**Hippocalcin-like protein 1 (HPCAL1), Homo sapiens [P37235] (entries 1 to 240 of 721)**

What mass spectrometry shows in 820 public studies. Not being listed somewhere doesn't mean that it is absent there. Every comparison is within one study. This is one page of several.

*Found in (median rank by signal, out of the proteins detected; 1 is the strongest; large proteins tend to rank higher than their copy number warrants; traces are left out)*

• Purkinje cells; rank 140 of 3400 (1 study)
• middle temporal gyrus; rank 190 of 3200 (1 study)
• U-87 MG cells; rank 290 of 7400 (3 studies, 280 to 370)
• sensorimotor cortex; rank 240 of 3200 (1 study)
• PSN1 cells; rank 430 of 8900 (1 study)
• pheochromocytoma cells; rank 300 of 3600 (1 study)
• occipital artery; rank 340 of 4200 (1 study)
• A375R cells; rank 430 of 5600 (1 study)
• PC-3 cells; rank 460 of 6400 (9 studies, middle half 360 to 860)
• TT cells; rank 530 of 8100 (1 study)
• GAMG cells; rank 520 of 7400 (1 study)
• monocyte-derived macrophages; rank 460 of 5800 (5 studies, 320 to 1300)
• pelvis bone marrow; rank 450 of 5500 (1 study)
• cerebellum; rank 360 of 3500 (4 studies, 280 to 850)
• temporal artery; rank 400 of 4200 (1 study)
• pancreatic cancer cells; rank 530 of 7000 (2 studies, 340 to 720)
• EBC-1 cells; rank 540 of 7100 (1 study)
• ARPE-19 cells; rank 530 of 6600 (2 studies, 530 to 540)
• temporal lobe; rank 430 of 3800 (1 study)
• NB4 cells; rank 510 of 4900 (2 studies, 170 to 850)
• H441 cells; rank 650 of 7600 (3 studies, 640 to 1200)
• premotor cortex; rank 460 of 3700 (1 study)
• triple-negative breast cancer cells; rank 360 of 2300 (1 study)
• THP-1 cells (Homo sapiens with Mycobacterium marinum); rank 420 of 3100 (1 study)
• LN-18 cells; rank 370 of 2300 (1 study)
• DU145 cells; rank 620 of 6200 (2 studies, 510 to 730)
• hTERT RPE-1 cells; rank 690 of 7100 (3 studies, 560 to 800)
• EGI-1 cells; rank 640 of 5800 (1 study)
• dorsolateral prefrontal cortex; rank 460 of 2800 (1 study)
• parietal cortex; rank 530 of 3700 (1 study)
• MDA-MB-231-LM2 cells; rank 660 of 5600 (1 study)
• dermal microvascular endothelial cells; rank 750 of 6700 (2 studies, 450 to 1000)
• blood platelets; rank 470 of 2600 (4 studies, 280 to 730)
• DKFZ-BT66 cells; rank 700 of 5700 (1 study)
• iPSC-derived dopaminergic neurons; rank 870 of 8800 (1 study)
• occipital cortex; rank 580 of 3800 (1 study)
• MDA-MB-231 cells; rank 640 of 4700 (30 studies, middle half 490 to 920)
• CD4+ T cells; rank 840 of 7700 (2 studies, 520 to 1100)
• lung endothelial cells; rank 880 of 8500 (1 study)
• colon cancer cells; rank 750 of 6100 (1 study)
• SNU-C5 cells (Homo sapiens with Escherichia coli); rank 920 of 9100 (1 study)
• LP-1 cells; rank 870 of 8100 (1 study)
• glioma stem cells; rank 810 of 7000 (3 studies, 730 to 1000)
• THP-1 macrophages; rank 680 of 4800 (8 studies, middle half 500 to 970)
• brain endothelial cells; rank 900 of 8500 (1 study)
• SUM159PT cells; rank 730 of 5600 (5 studies, 350 to 1500)
• glioblastoma primary cells; rank 550 of 3200 (1 study)
• kidney endothelial cells; rank 900 of 8500 (1 study)
• endothelial colony forming cells; rank 910 of 8300 (1 study)
• HT-1080 cells; rank 930 of 8500 (2 studies, 630 to 1200)
• blood outgrowth endothelial cells; rank 930 of 8300 (1 study)
• thrombus; rank 500 of 2300 (1 study)
• white matter; rank 400 of 1400 (3 studies, 280 to 2700)
• proximal tubular epithelial cells; rank 860 of 6400 (1 study)
• EA.hy926 cells; rank 960 of 7900 (2 studies, 900 to 1000)
• SNU-C5 cells; rank 970 of 8000 (1 study)
• A375 cells; rank 840 of 6000 (11 studies, middle half 410 to 1000)
• vertebra bone marrow; rank 810 of 5400 (1 study)
• astrocytes (Homo sapiens with Severe acute respiratory syndrome coronavirus 2); rank 820 of 5600 (1 study)
• microglia; rank 940 of 7200 (1 study)
• NB1 cells; rank 1000 of 8300 (2 studies, 760 to 1300)
• gingival fibroblasts (Homo sapiens with Human alphaherpesvirus 1); rank 800 of 5200 (1 study)
• prefrontal cortex; rank 790 of 5000 (2 studies, 640 to 940)
• cardiac endothelial cells; rank 1000 of 8400 (1 study)
• SU.86.86 cells; rank 1000 of 7900 (1 study)
• liver endothelial cells; rank 1100 of 8400 (1 study)
• ovary; rank 700 of 3600 (2 studies, 650 to 740)
• cerebral cortex; rank 800 of 4700 (4 studies, 400 to 1500)
• skull bone marrow; rank 780 of 4300 (1 study)
• LN-229 cells; rank 640 of 2900 (1 study)
• ME-1 cells; rank 910 of 5800 (1 study)
• frontal cortex; rank 730 of 3700 (5 studies, 220 to 1200)
• aortic endothelial cells; rank 1100 of 8600 (1 study)
• leukemic stem/progenitor cells; rank 1100 of 7800 (1 study)
• COR-L24 cells; rank 1100 of 8500 (1 study)
• QH cells; rank 740 of 3500 (1 study)
• SW480 cells; rank 1100 of 7400 (6 studies, 810 to 2600)
• medulloblastoma tumor; rank 1100 of 8300 (1 study)
• 451Lu cells; rank 780 of 4000 (1 study)
• MIA PaCa-2 cells; rank 900 of 5100 (9 studies, middle half 810 to 1200)
• SNU-387 cells; rank 1000 of 6300 (2 studies, 560 to 1400)
• AsPC-1 cells; rank 720 of 3200 (2 studies, 580 to 870)
• MFM223 and MDA-MB-231 cells; rank 1100 of 6900 (1 study)
• AC16 cells; rank 1000 of 6500 (2 studies, 860 to 1200)
• HCA2 fibroblasts; rank 570 of 2000 (1 study)
• pericytes (Homo sapiens with Human immunodeficiency virus 1 with Severe acute respiratory syndrome coronavirus 2); rank 1000 of 6500 (1 study)
• Merkel cell carcinoma xenograft tumor (Homo sapiens with Mus musculus); rank 1300 of 11000 (1 study)
• substantia nigra; rank 910 of 4800 (3 studies, 780 to 2300)
• mobilized peripheral blood CD34+ cells; rank 1200 of 8300 (1 study)
• umbilical vein endothelial cells; rank 1000 of 5900 (3 studies, 880 to 1700)
• craniopharyngioma; rank 800 of 3600 (1 study)
• mature monocyte-derived dendritic cells; rank 820 of 3800 (1 study)
• cholangiocytes; rank 1200 of 7500 (1 study)
• MV4-11 cells; rank 1100 of 6300 (6 studies, 860 to 2300)
• BJ-5ta cells; rank 1100 of 6400 (1 study)
• circulating osteoprogenitor cells; rank 720 of 2900 (1 study)
• astrocytes (Homo sapiens with Human immunodeficiency virus 1 with Severe acute respiratory syndrome coronavirus 2); rank 1000 of 5600 (1 study)
• MOLM-13 cells; rank 1200 of 7600 (2 studies, 1200 to 1300)
• glioblastoma cells; rank 1100 of 6400 (3 studies, 710 to 2600)
• H1299 cells; rank 1200 of 7300 (3 studies, 480 to 4700)
• HPAF-II cells; rank 870 of 3800 (2 studies, 660 to 1100)
• iPSC-derived microglia; rank 1100 of 6500 (3 studies, 1100 to 1900)
• transplanted colon organoids; rank 990 of 4700 (1 study)
• NCI-H1975 cells; rank 1300 of 7900 (1 study)
• MRC-5 cells; rank 1100 of 5900 (1 study)
• mature monocyte-derived dendritic cells (Homo sapiens with human herpesvirus 1); rank 900 of 3800 (1 study)
• A549 cells (Homo sapiens with Influenza A virus); rank 1400 of 8600 (3 studies, 1200 to 1700)
• cortical organoids; rank 1000 of 4900 (3 studies, 920 to 2000)
• platelets; rank 880 of 3500 (5 studies, 390 to 1900)
• MM1 cells; rank 1100 of 5600 (6 studies, 670 to 1800)
• Panc-1 cells; rank 1200 of 5900 (6 studies, 580 to 1300)
• BeWo b30 cells; rank 960 of 4000 (1 study)
• T24 cells; rank 1300 of 7700 (2 studies, 1300 to 1400)
• mature monocyte-derived dendritic cells (Homo sapiens with human herpesvirus 2); rank 950 of 3800 (1 study)
• SKM-1 cells; rank 1200 of 6000 (1 study)
• synovial fibroblasts; rank 710 of 2200 (1 study)
• NCI-H660 cells; rank 1500 of 9500 (1 study)
• pericytes (Homo sapiens with Severe acute respiratory syndrome coronavirus 2); rank 1200 of 6500 (1 study)
• MRC-5 cells (Homo sapiens with Simian adenovirus Y25 with Severe acute respiratory syndrome coronavirus 2); rank 1200 of 5900 (1 study)
• monocyte-derived mature dendritic cells (Homo sapiens with Human alphaherpesvirus 1); rank 970 of 3900 (1 study)
• monocyte-derived mature dendritic cells; rank 970 of 3900 (1 study)
• cortical neurons; rank 720 of 2200 (1 study)
• pancreatic stellate cells; rank 1000 of 4200 (1 study)
• monocyte-derived mature dendritic cells (Homo sapiens with Human alphaherpesvirus 2); rank 980 of 3900 (1 study)
• ovarian tumor; rank 1500 of 8900 (1 study)
• SH-SY5Y cells; rank 1300 of 7300 (12 studies, middle half 820 to 1700)
• coronary artery endothelial cells; rank 1100 of 4700 (3 studies, 1000 to 1100)
• epithelial cells; rank 840 of 2900 (1 study)
• luminal progenitor cells; rank 1200 of 5800 (1 study)
• HT-29 cells; rank 1400 of 8300 (4 studies, 1200 to 2400)
• stem cell-derived islets; rank 1100 of 4700 (1 study)
• OE33 cells; rank 960 of 3700 (1 study)
• PeTa cells; rank 980 of 3700 (1 study)
• CFPAC-1 cells; rank 770 of 2300 (1 study)
• RPE1 cells; rank 1100 of 4300 (2 studies, 590 to 1500)
• KCNR cells; rank 1500 of 8700 (1 study)
• patient-derived glioblastoma cells; rank 1000 of 4100 (1 study)
• 1BR3-hTERT cells; rank 1400 of 7400 (1 study)
• pericytes; rank 1300 of 6500 (1 study)
• colorectal cancer organoids; rank 1300 of 6200 (3 studies, 860 to 2600)
• cultured cancer cells; rank 1500 of 8300 (1 study)
• MCF10A cells; rank 1200 of 5600 (9 studies, middle half 930 to 1600)
• brainstem; rank 1100 of 4000 (1 study)
• SK-MEL-28 cells; rank 1700 of 11000 (1 study)
• HUVEC; rank 1400 of 6500 (5 studies, 990 to 4200)
• AMO-1 cells; rank 1200 of 5300 (1 study)
• interventricular septum; rank 1200 of 5400 (1 study)
• olfactory bulb; rank 880 of 2700 (1 study)
• A549 cells; rank 1400 of 7100 (20 studies, middle half 1200 to 2300)
• ES-2 cells; rank 1200 of 4800 (1 study)
• SK-MEL-2 cells; rank 1400 of 6600 (1 study)
• myotubes; rank 1200 of 4800 (1 study)
• pancreatic islets; rank 1200 of 4700 (3 studies, 1000 to 1800)
• ReN-derived astrocytes; rank 820 of 2300 (1 study)
• HFFF-TERT fibroblasts (Homo sapiens with Vaccinia virus); rank 1400 of 6900 (2 studies, 960 to 1900)
• induced neurons; rank 1400 of 6800 (4 studies, 740 to 4200)
• ileum; rank 1000 of 3500 (1 study)
• neuroblastoma cells; rank 490 of 800 (1 study)
• cultured adipocytes; rank 1300 of 6000 (1 study)
• MelJuSo cells; rank 1400 of 6700 (1 study)
• iPSC-derived macrophages; rank 1300 of 5300 (3 studies, 360 to 2700)
• HFFF-TERT fibroblasts; rank 1400 of 6900 (2 studies, 1000 to 1800)
• ML-2 cells; rank 1300 of 5800 (1 study)
• lung; rank 1100 of 4000 (8 studies, middle half 920 to 1600)
• lung tumor; rank 1400 of 6600 (3 studies, 1400 to 2900)
• 1321N1 cells; rank 1800 of 11000 (1 study)
• Capan-2 cells; rank 1100 of 3700 (2 studies, 960 to 1200)
• cardiac fibroblasts; rank 1100 of 3900 (1 study)
• iPSC-derived neurons; rank 1500 of 6900 (3 studies, 800 to 2000)
• brain; rank 1300 of 5100 (3 studies, 1100 to 2200)
• medulla oblongata; rank 980 of 2900 (1 study)
• SF188 cells; rank 960 of 2800 (1 study)
• bone marrow; rank 1100 of 3800 (2 studies, 960 to 1300)
• MCF7 and T47D cells; rank 1600 of 7400 (1 study)
• fibroblasts (Homo sapiens with Human betaherpesvirus 5); rank 1500 of 6900 (1 study)
• MEG-01 cells; rank 1600 of 7300 (2 studies, 1400 to 1700)
• HFF-1 cells; rank 1400 of 6000 (2 studies, 1300 to 1500)
• dental pulp stem cells; rank 1200 of 4400 (1 study)
• Mono-Mac-6 cells; rank 1400 of 6000 (1 study)
• SUIT-2 cells; rank 920 of 2500 (1 study)
• SET-2 cells; rank 1400 of 5900 (1 study)
• brain microvascular endothelial cells; rank 1300 of 5100 (4 studies, 670 to 1700)
• lymphoma cell lines; rank 1800 of 9100 (1 study)
• KBM-7 cells; rank 1600 of 7500 (1 study)
• 786-O cells; rank 620 of 1100 (2 studies, 240 to 990)
• macrophages; rank 1100 of 3600 (2 studies, 790 to 1500)
• A549-hACE2 cells (Homo sapiens with Severe acute respiratory syndrome coronavirus 2); rank 1500 of 6700 (1 study)
• HepaRG cells; rank 900 of 2300 (2 studies, 760 to 1100)
• cerebral organoids; rank 1500 of 6500 (4 studies, 940 to 4700)
• adrenal gland; rank 1500 of 6300 (3 studies, 1100 to 2100)
• intestinal organoid monolayers (Homo sapiens with microbial community); rank 1500 of 6300 (1 study)
• A549-hACE2 cells; rank 1600 of 6700 (1 study)
• colon goblet cells; rank 1600 of 6800 (1 study)
• SK-MEL-147 cells; rank 1700 of 8000 (1 study)
• retina; rank 880 of 2100 (1 study)
• HCCLM3 cells; rank 1500 of 5800 (1 study)
• SK-N-SH cells (Homo sapiens with Japanese encephalitis virus); rank 1100 of 3200 (1 study)
• SK-N-BE(2) cells (Homo sapiens with Human alphaherpesvirus 3); rank 1500 of 5600 (1 study)
• BLM cells; rank 1800 of 7700 (1 study)
• bile duct; rank 1400 of 4600 (1 study)
• RKO cells; rank 1700 of 7300 (3 studies, 850 to 2300)
• urothelial tumor cells; rank 1200 of 3700 (1 study)
• MM6 cells; rank 1600 of 5900 (1 study)
• bone marrow mesenchymal progenitor cells; rank 1200 of 3500 (1 study)
• appendix; rank 910 of 2000 (1 study)
• WaGa cells (Homo sapiens with Merkel cell polyomavirus); rank 1300 of 4200 (1 study)
• A549-ACE2 cells (Homo sapiens with Severe acute respiratory syndrome-related coronavirus); rank 1500 of 5700 (1 study)
• pancreatic β-like cell spheroids; rank 990 of 2400 (1 study)
• esophagus; rank 1600 of 5900 (2 studies, 1200 to 1900)
• HCT116 cells; rank 1600 of 6100 (20 studies, middle half 1100 to 1900)
• BE(2)-C cells; rank 1800 of 7400 (1 study)
• NCI-H2030 cells; rank 1500 of 5600 (2 studies, 570 to 2500)
• PANC-1 and stellate cell co-culture; rank 930 of 2000 (1 study)
• AML cells; rank 1600 of 5800 (4 studies, 1300 to 2700)
• temporal cortex; rank 1400 of 4800 (2 studies, 1100 to 1800)
• A549 cells (Homo sapiens with Influenza B virus); rank 1500 of 5300 (1 study)
• trophoblast stem cells; rank 1500 of 5200 (2 studies, 500 to 2500)
• PL45 cells; rank 1000 of 2500 (1 study)
• kidney tubular epithelial cells; rank 2000 of 9200 (1 study)
• SK-N-SH cells; rank 1200 of 3300 (1 study)
• K562 cells; rank 1700 of 6500 (18 studies, middle half 1400 to 2500)
• BT-20 cells; rank 1900 of 8100 (1 study)
• skin-derived mast cells; rank 1300 of 4100 (1 study)
• SK-N-SH cells (Homo sapiens with West Nile virus); rank 1200 of 3200 (1 study)
• PLB-985 cells; rank 1600 of 5900 (1 study)
• A549-ACE2 cells (Homo sapiens with Severe acute respiratory syndrome coronavirus 2); rank 1600 of 5700 (1 study)
• amygdala; rank 880 of 1700 (1 study)
• A549-ACE2 cells; rank 1600 of 5700 (1 study)
• HFF-1 cells (Homo sapiens with Monkeypox virus); rank 1200 of 3000 (1 study)
• astrocytes; rank 1400 of 4000 (3 studies, 980 to 1600)
• induced regulatory T cells; rank 1300 of 3500 (1 study)
• gastric cancer cell lines; rank 1900 of 7500 (1 study)
• glioblastoma stem cells; rank 1300 of 3400 (1 study)
• trigeminal ganglion; rank 1000 of 2300 (1 study)
• HUVEC-CS cells; rank 1700 of 5900 (1 study)
• SK-N-BE(2) cells; rank 1800 of 6600 (2 studies, 1700 to 1800)
• HFFF-TERT fibroblasts (Homo sapiens with Human betaherpesvirus 5); rank 1800 of 7000 (2 studies, 1200 to 2500)
• HMC3 cells; rank 2000 of 8200 (1 study)
• medulloblastoma; rank 1900 of 7700 (2 studies, 1100 to 2800)
• OPM-2 cells; rank 2000 of 8100 (1 study)